# Caenorhabditis elegans Protein LSM14 homolog car-1 (car-1) [Q9XW17]

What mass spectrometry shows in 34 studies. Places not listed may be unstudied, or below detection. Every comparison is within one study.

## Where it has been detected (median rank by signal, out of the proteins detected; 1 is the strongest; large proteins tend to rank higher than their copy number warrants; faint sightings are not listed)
gravid adult  rank 63 of 3400 (1 study)
germline  rank 31 of 720 (1 study)
gonad  rank 100 of 2500 (1 study)
whole animal  rank 190 of 4300 (5 studies, 160 to 260)
whole organism  rank 240 of 3800 (7 studies, 57 to 300)
whole body  rank 280 of 5100 (9 studies, middle half 210 to 380)
adult worm  rank 260 of 2100 (1 study)
whole worm  rank 220 of 1400 (1 study)
young adult  rank 330 of 3000 (4 studies, 140 to 910)
embryo  rank 420 of 1900 (1 study)
L4 larva  rank 750 of 3800 (2 studies, 740 to 760)
intestine  rank 710 of 2100 (1 study)
dauer larva  rank 1200 of 3100 (1 study)
larva  rank 1400 of 3300 (1 study)

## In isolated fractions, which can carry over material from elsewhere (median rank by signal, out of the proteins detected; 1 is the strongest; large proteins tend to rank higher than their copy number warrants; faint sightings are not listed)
whole animal, polysomes  rank 160 of 2900 (1 study)
whole animal, insoluble fraction  rank 280 of 3900 (1 study)
L4 larva, mitochondria  rank 470 of 5900 (1 study)
whole-animal lysate, insoluble fraction  rank 490 of 2700 (1 study)
whole-animal lysate, soluble fraction  rank 960 of 4000 (1 study)

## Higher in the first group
added Hsp16.2 vs no added chaperone, in insoluble fraction of lysate from non-synchronized hsp-17 deletion Caenorhabditis elegans heated at 37 °C: 2.3x (n=4)
tif-1A RNAi vs control RNAi at adult day 12, in whole adult Caenorhabditis elegans worms fed E. coli HT115: 1.7x (n=5)

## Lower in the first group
day 6 vs day 0, wild type, in insoluble protein aggregates from Caenorhabditis elegans: 3.2x (n=3)
added Sip1 vs no added chaperone, in insoluble fraction of lysate from non-synchronized hsp-17 deletion Caenorhabditis elegans heated at 37 °C: 2.5x (n=4)
adult day 12 vs adult day 2, both control RNAi, in whole adult Caenorhabditis elegans worms fed E. coli HT115: 1.9x (n=5)
metformin (100 mM) vs untreated, in wild-type worms, in whole wild-type Caenorhabditis elegans worms grown on E. coli: 1.7x (n=3)

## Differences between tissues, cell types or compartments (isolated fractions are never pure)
gonad vs intestine, single-worm tissue, in Caenorhabditis elegans: 10x higher (n=6)
gonad vs intestine, tissue pooled from five worms, in Caenorhabditis elegans: 4.1x higher (n=4)
gonad vs intestine, in Caenorhabditis elegans: 15x higher (n=3)